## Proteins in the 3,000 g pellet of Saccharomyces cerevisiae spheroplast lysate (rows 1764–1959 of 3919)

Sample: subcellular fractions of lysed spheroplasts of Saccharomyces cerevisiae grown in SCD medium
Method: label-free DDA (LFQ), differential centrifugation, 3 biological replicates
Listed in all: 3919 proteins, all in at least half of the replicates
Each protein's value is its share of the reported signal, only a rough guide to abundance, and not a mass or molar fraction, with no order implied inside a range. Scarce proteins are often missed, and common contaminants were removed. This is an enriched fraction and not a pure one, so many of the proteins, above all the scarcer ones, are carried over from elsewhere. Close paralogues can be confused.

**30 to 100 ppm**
AAP1 – Alanine/arginine aminopeptidase
ADE16 – Bifunctional purine biosynthesis protein ADE16	known location: cytoplasm and cytosol
ADE17 – Bifunctional purine biosynthesis protein ADE17	known location: cytoplasm and cytosol
ADE4 – Amidophosphoribosyltransferase
AGP1 – General amino acid permease AGP1	known location: cell membrane
ALG6 – Dolichyl pyrophosphate Man9GlcNAc2 alpha-1,3-glucosyltransferase	known location: endoplasmic reticulum
AMD1 – AMP deaminase
ARE1 – Sterol O-acyltransferase 1	known location: endoplasmic reticulum
ARI1 – NADPH-dependent aldehyde reductase ARI1	known location: cytoplasm and nucleus
ARP5 – Actin-related protein 5	known location: nucleus
ATG42 – Vacuolar serine-type carboxypeptidase ATG42	known location: vacuole
ATP10 – Mitochondrial ATPase complex subunit ATP10	known location: mitochondrion
ATP25 – ATPase synthesis protein 25, mitochondrial	known location: mitochondrion
AVT4 – Vacuolar amino acid transporter 4	known location: vacuole
AVT7 – Vacuolar amino acid transporter 7	known location: vacuole
BFR2 – Protein BFR2	known location: nucleus and nucleolus
BMS1 – Ribosome biogenesis protein BMS1	known location: cytoplasm and nucleus
BNA1 – 3-hydroxyanthranilate 3,4-dioxygenase	known location: cytoplasm and nucleus
BUD20 – Bud site selection protein 20	known location: nucleus and cytoplasm
CAB5 – Dephospho-CoA kinase CAB5	known location: endoplasmic reticulum and mitochondrion
CAF4 – CCR4-associated factor 4	known location: mitochondrion
CCR4 – CCR4-Not complex 3'-5'-exoribonuclease subunit Ccr4	known location: cytoplasm and nucleus
CDC1 – Cell division control protein 1	known location: membrane
CDC28 – Cyclin-dependent kinase 1
CDC37 – Hsp90 co-chaperone Cdc37	known location: cytoplasm
CDC9 – DNA ligase 1	known location: mitochondrion and nucleus
CEM1 – 3-oxoacyl-[acyl-carrier-protein] synthase homolog	known location: mitochondrion
CFT2 – Cleavage factor two protein 2	known location: nucleus
CHD1 – Chromo domain-containing protein 1	known location: nucleus
CHS1 – Chitin synthase 1	known location: cell membrane
CHS5 – Chitin biosynthesis protein CHS5	known location: Golgi
CKB2 – Casein kinase II subunit beta'
COQ10 – Coenzyme Q-binding protein COQ10, mitochondrial	known location: mitochondrion
COQ3 – Ubiquinone biosynthesis O-methyltransferase, mitochondrial	known location: mitochondrion
COQ4 – Ubiquinone biosynthesis protein COQ4, mitochondrial	known location: mitochondrion
COX5B – Cytochrome c oxidase subunit 5B, mitochondrial	known location: mitochondrion
COY1 – Protein CASP	known location: Golgi
CSG2 – Mannosyl phosphorylinositol ceramide synthase regulatory protein CSG2	known location: endoplasmic reticulum
CTR1 – Copper transport protein CTR1	known location: cell membrane
DBP7 – ATP-dependent RNA helicase DBP7	known location: nucleus and nucleolus
DBP8 – ATP-dependent RNA helicase DBP8	known location: nucleus and nucleolus
DIE2 – Dol-P-Glc:Glc(2)Man(9)GlcNAc(2)-PP-Dol alpha-1,2-glucosyltransferase	known location: endoplasmic reticulum
DNF1 – Phospholipid-transporting ATPase DNF1	known location: cell membrane and endosome membrane
DNF2 – Phospholipid-transporting ATPase DNF2	known location: cell membrane
DOP1 – Protein DOP1	known location: Golgi
DRE2 – Fe-S cluster assembly protein DRE2	known location: cytoplasm and mitochondrion
DUT1 – Deoxyuridine 5'-triphosphate nucleotidohydrolase
ECM32 – Putative ATP-dependent RNA helicase ECM32	known location: cytoplasm
EGO2 – Protein EGO2
EMC6 – ER membrane protein complex subunit 6	known location: endoplasmic reticulum
EMW1 – Essential for maintenance of the cell wall protein 1	known location: cytoplasm and nucleus
EPS1 – ER-retained PMA1-suppressing protein 1	known location: endoplasmic reticulum
ESC1 – Silent chromatin protein ESC1	known location: nucleus
EXG1 – Glucan 1,3-beta-glucosidase I/II	known location: secreted and cell wall
FAU1 – 5-formyltetrahydrofolate cyclo-ligase	known location: mitochondrion
FCY1 – Cytosine deaminase	known location: cytoplasm and nucleus
FES1 – Hsp70 nucleotide exchange factor FES1	known location: cytoplasm
FLC1 – Flavin carrier protein 1	known location: endoplasmic reticulum
FPS1 – Glycerol uptake/efflux facilitator protein	known location: membrane
GAL11 – Mediator of RNA polymerase II transcription subunit 15	known location: nucleus
GCD14 – tRNA (adenine(58)-N(1))-methyltransferase catalytic subunit TRM61	known location: nucleus
GCS1 – ADP-ribosylation factor GTPase-activating protein GCS1	known location: cytoplasm and mitochondrion
GEM1 – Mitochondrial Rho GTPase 1	known location: mitochondrion
GET4 – Golgi to ER traffic protein 4	known location: cytoplasm
GOS1 – Golgi SNAP receptor complex member 1	known location: Golgi
GPI11 – Glycosylphosphatidylinositol anchor biosynthesis protein 11	known location: endoplasmic reticulum
GRX1 – Glutaredoxin-1	known location: cytoplasm and nucleus
GTF1 – Glutamyl-tRNA(Gln) amidotransferase subunit F, mitochondrial	known location: mitochondrion
HNM1 – Choline transporter	known location: membrane
HRR25 – Casein kinase I homolog HRR25	known location: cytoplasm and nucleus
IMP4 – U3 small nucleolar ribonucleoprotein protein IMP4	known location: nucleus and nucleolus
INO4 – Protein INO4	known location: nucleus
IOC2 – ISWI one complex protein 2	known location: nucleus
IOC3 – ISWI one complex protein 3	known location: nucleus
IPI3 – Pre-rRNA-processing protein IPI3	known location: nucleus
KAP104 – Importin subunit beta-2	known location: cytoplasm and nucleus
LAP2 – Leucine aminopeptidase 2	known location: cytoplasm and nucleus
LAS21 – GPI ethanolamine phosphate transferase 2	known location: endoplasmic reticulum
LCP5 – U3 small nucleolar ribonucleoprotein protein LCP5	known location: nucleus and nucleolus
LIP2 – Octanoyltransferase, mitochondrial	known location: mitochondrion
MAP2 – Methionine aminopeptidase 2	known location: cytoplasm
MCM2 – DNA replication licensing factor MCM2	known location: nucleus
MEF2 – Ribosome-releasing factor 2, mitochondrial	known location: mitochondrion
MFB1 – Mitochondrial F-box protein MFB1	known location: mitochondrion
MIT1 – Transcriptional regulator MIT1	known location: cytoplasm and nucleus
MIX17 – Mitochondrial intermembrane space cysteine motif-containing protein MIX17	known location: mitochondrion
MMT1 – Mitochondrial metal transporter 1	known location: mitochondrion
MNR2 – Manganese resistance protein MNR2	known location: membrane
MRI1 – Methylthioribose-1-phosphate isomerase	known location: cytoplasm and nucleus
MRX6 – MIOREX complex component 6	known location: mitochondrion
MSH2 – DNA mismatch repair protein MSH2	known location: nucleus
MSK1 – Lysine--tRNA ligase, mitochondrial	known location: mitochondrion
MSS18 – Protein MSS18	known location: mitochondrion
NAB6 – RNA-binding protein NAB6	known location: cytoplasm
NMA1 – Nicotinamide/nicotinic acid mononucleotide adenylyltransferase 1	known location: cytoplasm and nucleus
NOB1 – 20S-pre-rRNA D-site endonuclease NOB1	known location: cytoplasm and nucleus
NOC3 – Nucleolar complex-associated protein 3	known location: nucleus and nucleolus
NOT3 – General negative regulator of transcription subunit 3	known location: cytoplasm and nucleus
NUD1 – Protein NUD1	known location: cytoplasm and cytoskeleton
OCT1 – Mitochondrial intermediate peptidase	known location: mitochondrion
OM45 – Mitochondrial outer membrane protein OM45	known location: mitochondrion
PAL1 – Protein PAL1	known location: cell membrane
PAP1 – Poly(A) polymerase	known location: nucleus
PCM1 – Phosphoacetylglucosamine mutase	known location: cytoplasm and nucleus
PEP1 – Vacuolar protein sorting/targeting protein VPS10	known location: Golgi and prevacuolar compartment membrane
PET100 – Protein PET100, mitochondrial	known location: mitochondrion
PET117 – Protein PET117, mitochondrial	known location: mitochondrion
PET127 – Putative mitochondrial translation system component PET127	known location: mitochondrion
PEX30 – Peroxisomal membrane protein PEX30	known location: peroxisome
PFY1 – Profilin	known location: cytoplasm and cytoskeleton
PHO87 – Inorganic phosphate transporter PHO87	known location: membrane
PRE2 – Proteasome subunit beta type-5	known location: cytoplasm and nucleus
PRE8 – Proteasome subunit alpha type-2	known location: cytoplasm and nucleus
PRS5 – Ribose-phosphate pyrophosphokinase 5	known location: cytoplasm
PTM1 – Membrane protein PTM1	known location: Golgi and early endosome membrane
PUT1 – Proline dehydrogenase, mitochondrial	known location: mitochondrion
RET1 – DNA-directed RNA polymerase III subunit RPC2	known location: nucleus
RFA1 – Replication factor A protein 1	known location: nucleus
RFA2 – Replication factor A protein 2	known location: nucleus
RFA3 – Replication factor A protein 3	known location: nucleus
RFC1 – Replication factor C subunit 1	known location: nucleus
RFC2 – Replication factor C subunit 2	known location: nucleus
RKI1 – Ribose-5-phosphate isomerase
RNA14 – mRNA 3'-end-processing protein RNA14	known location: nucleus and cytoplasm
RPB3 – DNA-directed RNA polymerase II subunit RPB3	known location: nucleus
RPC31 – DNA-directed RNA polymerase III subunit RPC7	known location: nucleus
RPC82 – DNA-directed RNA polymerase III subunit RPC3	known location: cytoplasm and nucleus
RPD3 – Histone deacetylase RPD3	known location: cytoplasm and nucleus
RPF1 – Ribosome production factor 1	known location: nucleus and nucleolus
RPO31 – DNA-directed RNA polymerase III subunit RPC1	known location: nucleus
RRP15 – Ribosomal RNA-processing protein 15	known location: nucleus and nucleolus
RRP3 – ATP-dependent rRNA helicase RRP3	known location: nucleus
RRP6 – Exosome complex exonuclease RRP6	known location: nucleus and nucleolus
RRP8 – 25S rRNA (adenine(645)-N(1))-methyltransferase	known location: nucleus and nucleolus
RTC5 – Restriction of telomere capping protein 5	known location: cytoplasm
RTS1 – Serine/threonine-protein phosphatase 2A 56 kDa regulatory subunit delta isoform	known location: cytoplasm and nucleus
RTT102 – Regulator of Ty1 transposition protein 102	known location: nucleus
SAS10 – Something about silencing protein 10	known location: nucleus and nucleolus
SEC1 – Protein transport protein SEC1
SFA1 – S-(hydroxymethyl)glutathione dehydrogenase	known location: cytoplasm and mitochondrion
SFK1 – Protein SFK1	known location: cell membrane
SHE2 – SWI5-dependent HO expression protein 2	known location: cytoplasm and nucleus
SHO1 – High osmolarity signaling protein SHO1	known location: cell membrane and bud
SIM1 – Probable secreted beta-glucosidase SIM1	known location: secreted and cell wall
SIN3 – Transcriptional regulatory protein SIN3	known location: nucleus
SKN7 – Transcription factor SKN7	known location: nucleus
SLA2 – Protein SLA2	known location: cell membrane and cytoplasm
SLM1 – Phosphatidylinositol 4,5-bisphosphate-binding protein SLM1	known location: cell membrane
SLS1 – Sigma-like sequence protein 1, mitochondrial	known location: mitochondrion
SNX3 – Sorting nexin-3	known location: cytoplasm and Golgi
SOV1 – Protein SOV1, mitochondrial	known location: mitochondrion
SPB1 – 27S pre-rRNA (guanosine(2922)-2'-O)-methyltransferase	known location: nucleus and nucleolus
SPN1 – Transcription factor SPN1	known location: nucleus
SPT10 – Protein SPT10
SRP68 – Signal recognition particle subunit SRP68	known location: cytoplasm and nucleus
STE23 – A-factor-processing enzyme	known location: membrane
SUR7 – Protein SUR7	known location: cell membrane
SVF1 – Ceramide-binding protein SVF1	known location: Golgi and endoplasmic reticulum
SYH1 – SMY2 homolog 2	known location: cytoplasm
TAF12 – SAGA complex/transcription factor TFIID complex subunit TAF12	known location: nucleus
TAF6 – SAGA complex/transcription factor TFIID complex subunit TAF6	known location: nucleus and cytoplasm
TAZ1 – Tafazzin	known location: mitochondrion
TCM62 – Mitochondrial chaperone TCM62	known location: mitochondrion
TGL1 – Sterol esterase TGL1	known location: lipid droplet and membrane
TIP20 – Protein transport protein TIP20	known location: endoplasmic reticulum
TMA108 – Protein TMA108	known location: cytoplasm
TOP1 – DNA topoisomerase 1	known location: nucleus and nucleolus
TPM2 – Tropomyosin-2	known location: cytoplasm and cytoskeleton
TRM82 – tRNA (guanine-N(7)-)-methyltransferase non-catalytic subunit TRM82	known location: nucleus
TRZ1 – Ribonuclease Z	known location: cytoplasm and nucleus
TUP1 – General transcriptional corepressor TUP1	known location: nucleus
TY2A-C – Transposon Ty2-C Gag polyprotein	known location: cytoplasm
UBC13 – Ubiquitin-conjugating enzyme E2 13
URB1 – Nucleolar pre-ribosomal-associated protein 1	known location: nucleus and nucleolus
USO1 – Intracellular protein transport protein USO1	known location: cytoplasm and cytoskeleton
UTP23 – rRNA-processing protein UTP23	known location: mitochondrion and nucleus
UTP25 – U3 small nucleolar RNA-associated protein 25	known location: nucleus and nucleolus
UTP6 – U3 small nucleolar RNA-associated protein 6	known location: nucleus and nucleolus
VPS29 – Vacuolar protein sorting-associated protein 29
VPS64 – Vacuolar protein sorting-associated protein 64	known location: endoplasmic reticulum
VTC5 – Vacuole transporter chaperone complex subunit 5	known location: vacuole
WWM1 – WW domain-containing protein WWM1	known location: cytoplasm and nucleus
YBR255C-A – Uncharacterized protein YBR255C-A	known location: membrane
YBR287W – Uncharacterized transporter YBR287W	known location: membrane
YDL124W – NADPH-dependent alpha-keto amide reductase	known location: cytoplasm and nucleus
YEH1 – Sterol esterase 1	known location: lipid droplet and membrane
YEH2 – Sterol esterase 2	known location: cell membrane
YFR006W – Uncharacterized peptidase YFR006W	known location: membrane
YFR045W – Uncharacterized mitochondrial carrier YFR045W	known location: mitochondrion
YLR179C – Uncharacterized protein YLR179C
YNK1 – Nucleoside diphosphate kinase	known location: cytoplasm and mitochondrion
YOS9 – Protein OS-9 homolog	known location: endoplasmic reticulum
YPR148C – Uncharacterized protein YPR148C	known location: cytoplasm
YPS1 – Aspartic proteinase 3	known location: cell membrane
YPT10 – GTP-binding protein YPT10	known location: cell membrane and vesicle
YRB2 – Ran-specific GTPase-activating protein 2	known location: nucleus